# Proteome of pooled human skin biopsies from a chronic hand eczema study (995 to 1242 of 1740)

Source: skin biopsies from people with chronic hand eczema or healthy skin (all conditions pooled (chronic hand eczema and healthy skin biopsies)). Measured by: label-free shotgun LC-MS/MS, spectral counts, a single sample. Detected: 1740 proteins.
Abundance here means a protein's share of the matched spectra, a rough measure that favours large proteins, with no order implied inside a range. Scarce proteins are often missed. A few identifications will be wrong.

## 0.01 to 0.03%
symbol,protein
ABCF1,ATP-binding cassette sub-family F member 1
ACO1,Cytoplasmic aconitate hydratase
ACOT7,Cytosolic acyl coenzyme A thioester hydrolase
ACP7,Acid phosphatase type 7
ADSS2,Adenylosuccinate synthetase isozyme 2
AGT,Angiotensinogen
AIMP2,Aminoacyl tRNA synthase complex-interacting multifunctional protein 2
ANPEP,Aminopeptidase N
AP1M2,AP-1 complex subunit mu-2
AP2B1,AP-2 complex subunit beta
APCS,Serum amyloid P-component
AQP1,Aquaporin-1
ARL1,ADP-ribosylation factor-like protein 1
ASAH1,Acid ceramidase
ATP5PO,"ATP synthase peripheral stalk subunit OSCP, mitochondrial"
ATP6V0A1,V-type proton ATPase 116 kDa subunit a 1
ATP6V0D1,V-type proton ATPase subunit d 1
ATP6V1C1,V-type proton ATPase subunit C 1
ATP6V1E1,V-type proton ATPase subunit E 1
B2M,Beta-2-microglobulin
BASP1,Brain acid soluble protein 1
BTF3,Transcription factor BTF3
BTF3L4,Transcription factor BTF3 homolog 4
C11orf54,Ester hydrolase C11orf54
C1S,Complement C1s subcomponent
C5,Complement C5
CAPRIN1,Caprin-1
CARS1,"Cysteine--tRNA ligase, cytoplasmic"
CBX3,Chromobox protein homolog 3
CCDC47,PAT complex subunit CCDC47
CD9,CD9 antigen
CDSN,Corneodesmosin
CLEC3B,Tetranectin
CLINT1,Clathrin interactor 1
CMA1,Chymase
CMPK1,UMP-CMP kinase
CNN2,Calponin-2
COASY,Bifunctional coenzyme A synthase
COL3A1,Collagen alpha-1(III) chain
COPS5,COP9 signalosome complex subunit 5
CPSF6,Cleavage and polyadenylation specificity factor subunit 6
CRYAB,Alpha-crystallin B chain
CSNK2A1,Casein kinase II subunit alpha
CSNK2A2,Casein kinase II subunit alpha'
CSTB,Cystatin-B
CUL4A,Cullin-4A
CYC1,"Cytochrome c1, heme protein, mitochondrial"
DBI,Acyl-CoA-binding protein
DDX39A,ATP-dependent RNA helicase DDX39A
DERA,Deoxyribose-phosphate aldolase
DIS3,Exosome complex exonuclease RRP44
DLAT,"Dihydrolipoyllysine-residue acetyltransferase component of pyruvate dehydrogenase complex, mitochondrial"
DPT,Dermatopontin
DRG1,Developmentally-regulated GTP-binding protein 1
DYNC1I2,Cytoplasmic dynein 1 intermediate chain 2
ECPAS,Proteasome adapter and scaffold protein ECM29
EHD1,EH domain-containing protein 1
EIF3G,Eukaryotic translation initiation factor 3 subunit G
EIF3K,Eukaryotic translation initiation factor 3 subunit K
EIF5B,Eukaryotic translation initiation factor 5B
ELAVL1,ELAV-like protein 1
ENDOU,Uridylate-specific endoribonuclease
EPS8L1,Epidermal growth factor receptor kinase substrate 8-like protein 1
ESYT2,Extended synaptotagmin-2
FAM83B,Protein FAM83B
FAM83G,Protein FAM83G
FBLN2,Fibulin-2
FDPS,Farnesyl pyrophosphate synthase
FHL2,Four and a half LIM domains protein 2
FLII,Protein flightless-1 homolog
FTH1,Ferritin heavy chain
GBE1,"1,4-alpha-glucan-branching enzyme"
GBP6,Guanylate-binding protein 6
GDPD3,Lysophospholipase D GDPD3
GET3,ATPase GET3
GM2A,Ganglioside GM2 activator
GMPPB,Mannose-1-phosphate guanylyltransferase catalytic subunit beta
GNPDA1,Glucosamine-6-phosphate deaminase 1
GORASP2,Golgi reassembly-stacking protein 2
GPS1,COP9 signalosome complex subunit 1
GRB2,Growth factor receptor-bound protein 2
GSR,"Glutathione reductase, mitochondrial"
GYS1,"Glycogen [starch] synthase, muscle"
H3C1,Histone H3.1
HBG2,Hemoglobin subunit gamma-2
HIBCH,"3-hydroxyisobutyryl-CoA hydrolase, mitochondrial"
HINT1,Adenosine 5'-monophosphoramidase HINT1
HLA-DRA,"HLA class II histocompatibility antigen, DR alpha chain"
HMBS,Porphobilinogen deaminase
HMGCS1,"Hydroxymethylglutaryl-CoA synthase, cytoplasmic"
HNRNPAB,Heterogeneous nuclear ribonucleoprotein A/B
HNRNPDL,Heterogeneous nuclear ribonucleoprotein D-like
HSDL2,Hydroxysteroid dehydrogenase-like protein 2
IGHG2,Immunoglobulin heavy constant gamma 2
IL1RN,Interleukin-1 receptor antagonist protein
IL36G,Interleukin-36 gamma
IL36RN,Interleukin-36 receptor antagonist protein
ITPR2,"Inositol 1,4,5-trisphosphate-gated calcium channel ITPR2"
KHDRBS1,"KH domain-containing, RNA-binding, signal transduction-associated protein 1"
KLC1,Kinesin light chain 1
KLK10,Kallikrein-10
KLK9,Kallikrein-9
KPNA4,Importin subunit alpha-3
KRT73,"Keratin, type II cytoskeletal 73"
KRT8,"Keratin, type II cytoskeletal 8"
LAMP1,Lysosome-associated membrane glycoprotein 1
LMAN1,Protein ERGIC-53
LMAN2,Vesicular integral-membrane protein VIP36
LUC7L2,Putative RNA-binding protein Luc7-like 2
MAPK14,Mitogen-activated protein kinase 14
MAPK3,Mitogen-activated protein kinase 3
MCM3,DNA replication licensing factor MCM3
MCTS1,Malignant T-cell-amplified sequence 1
MFAP4,Microfibril-associated glycoprotein 4
MPP7,MAGUK p55 subfamily member 7
MPZ,Myelin protein P0
MTAP,S-methyl-5'-thioadenosine phosphorylase
MTREX,Exosome RNA helicase MTR4
MYBBP1A,Myb-binding protein 1A
MYCBP2,E3 ubiquitin-protein ligase MYCBP2
MYH14,Myosin-14
NAA50,N-alpha-acetyltransferase 50
NAE1,NEDD8-activating enzyme E1 regulatory subunit
NDUFS2,"NADH dehydrogenase [ubiquinone] iron-sulfur protein 2, mitochondrial"
NDUFS3,"NADH dehydrogenase [ubiquinone] iron-sulfur protein 3, mitochondrial"
NID2,Nidogen-2
NIPSNAP3A,Protein NipSnap homolog 3A
NME1,Nucleoside diphosphate kinase A
NMT1,Glycylpeptide N-tetradecanoyltransferase 1
NOP2,28S rRNA (cytosine(4447)-C(5))-methyltransferase
NSUN2,RNA cytosine C(5)-methyltransferase NSUN2
NUCB1,Nucleobindin-1
OPA1,"Dynamin-like GTPase OPA1, mitochondrial"
ORM2,Alpha-1-acid glycoprotein 2
PAPSS1,Bifunctional 3'-phosphoadenosine 5'-phosphosulfate synthase 1
PARP1,Poly [ADP-ribose] polymerase 1
PARVA,Alpha-parvin
PCBP2,Poly(rC)-binding protein 2
PDXK,Pyridoxal kinase
PEPD,Xaa-Pro dipeptidase
PFKM,"ATP-dependent 6-phosphofructokinase, muscle type"
PITPNA,Phosphatidylinositol transfer protein alpha isoform
PLCD1,"1-phosphatidylinositol 4,5-bisphosphate phosphodiesterase delta-1"
PON1,Serum paraoxonase/arylesterase 1
POR,NADPH--cytochrome P450 reductase
PPCS,Phosphopantothenate--cysteine ligase
PPP1CB,Serine/threonine-protein phosphatase PP1-beta catalytic subunit
PPP3R1,Calcineurin subunit B type 1
PRDX4,Peroxiredoxin-4
PRKACA,cAMP-dependent protein kinase catalytic subunit alpha
PRMT5,Protein arginine N-methyltransferase 5
PRPS1,Ribose-phosphate pyrophosphokinase 1
PRPSAP2,Phosphoribosyl pyrophosphate synthase-associated protein 2
PSMB8,Proteasome subunit beta type-8
PTGFRN,Prostaglandin F2 receptor negative regulator
PTGR1,Prostaglandin reductase 1
PTGS1,Prostaglandin G/H synthase 1
PUF60,Poly(U)-binding-splicing factor PUF60
PURA,Transcriptional activator protein Pur-alpha
RAB18,Ras-related protein Rab-18
RAB25,Ras-related protein Rab-25
RAB27B,Ras-related protein Rab-27B
RAB35,Ras-related protein Rab-35
RAB5A,Ras-related protein Rab-5A
RAB6A,Ras-related protein Rab-6A
RAB8A,Ras-related protein Rab-8A
RAC1,Ras-related C3 botulinum toxin substrate 1
RALA,Ras-related protein Ral-A
RAP2B,Ras-related protein Rap-2b
RBBP9,Serine hydrolase RBBP9
RBM3,RNA-binding protein 3
RBM39,RNA-binding protein 39
RBM4,RNA-binding protein 4
RBM8A,RNA-binding protein 8A
RPL14,Large ribosomal subunit protein eL14
RPL19,Large ribosomal subunit protein eL19
RPL21,Large ribosomal subunit protein eL21
RPL22,Large ribosomal subunit protein eL22
RPL23A,Large ribosomal subunit protein uL23
RPL24,Large ribosomal subunit protein eL24
RPL31,Large ribosomal subunit protein eL31
RPL32,Large ribosomal subunit protein eL32
RPL34,Large ribosomal subunit protein eL34
RPL37A,Large ribosomal subunit protein eL43
RPLP2,Large ribosomal subunit protein P2
RPS13,Small ribosomal subunit protein uS15
RPS23,Small ribosomal subunit protein uS12
RPS27,Small ribosomal subunit protein eS27
RPS7,Small ribosomal subunit protein eS7
S100A4,Protein S100-A4
SAMD9,Sterile alpha motif domain-containing protein 9
SAMM50,Sorting and assembly machinery component 50 homolog
SAR1A,Small COPII coat GTPase SAR1A
SBDS,Ribosome maturation protein SBDS
SCP2,Sterol carrier protein 2
SDHA,"Succinate dehydrogenase [ubiquinone] flavoprotein subunit, mitochondrial"
SEC22B,Vesicle-trafficking protein SEC22b
SEC61A1,Protein transport protein Sec61 subunit alpha isoform 1
SEPTIN10,Septin-10
SF3A3,Splicing factor 3A subunit 3
SFXN1,Sideroflexin-1
SKIC3,Superkiller complex protein 3
SKIC8,Superkiller complex protein 8
SLC25A1,"Tricarboxylate transport protein, mitochondrial"
SLC25A11,Mitochondrial 2-oxoglutarate/malate carrier protein
SLC25A12,"Electrogenic aspartate/glutamate antiporter SLC25A12, mitochondrial"
SLK,STE20-like serine/threonine-protein kinase
SLURP1,Secreted Ly-6/uPAR-related protein 1
SNRPD2,Small nuclear ribonucleoprotein Sm D2
SPRR2G,Small proline-rich protein 2G
SRM,Spermidine synthase
SRP54,Signal recognition particle subunit SRP54
SRP68,Signal recognition particle subunit SRP68
SRP72,Signal recognition particle subunit SRP72
SRSF1,Serine/arginine-rich splicing factor 1
SRSF7,Serine/arginine-rich splicing factor 7
SSBP1,"Single-stranded DNA-binding protein, mitochondrial"
SSR4,Translocon-associated protein subunit delta
STAP2,Signal-transducing adaptor protein 2
STT3B,Dolichyl-diphosphooligosaccharide--protein glycosyltransferase subunit STT3B
SUB1,Activated RNA polymerase II transcriptional coactivator p15
SUN2,SUN domain-containing protein 2
SURF4,Surfeit locus protein 4
TAP1,Antigen peptide transporter 1
TARDBP,TAR DNA-binding protein 43
TMED3,Transmembrane emp24 domain-containing protein 3
TMED7,Transmembrane emp24 domain-containing protein 7
TMX1,Thioredoxin-related transmembrane protein 1
TOLLIP,Toll-interacting protein
TOP1,DNA topoisomerase 1
TOP2B,DNA topoisomerase 2-beta
TPM3,Tropomyosin alpha-3 chain
TRAP1,"Heat shock protein 75 kDa, mitochondrial"
TSN,Translin
TTC39B,Tetratricopeptide repeat protein 39B
TUBA4A,Tubulin alpha-4A chain
TWF2,Twinfilin-2
TXNDC17,Thioredoxin domain-containing protein 17
UBA2,SUMO-activating enzyme subunit 2
UBE2V1,Ubiquitin-conjugating enzyme E2 variant 1
UBR4,E3 ubiquitin-protein ligase UBR4
UROD,Uroporphyrinogen decarboxylase
VCAN,Versican core protein
WASF2,Actin-binding protein WASF2
XPNPEP1,Xaa-Pro aminopeptidase 1
XPO7,Exportin-7
YWHAB,14-3-3 protein beta/alpha
YWHAH,14-3-3 protein eta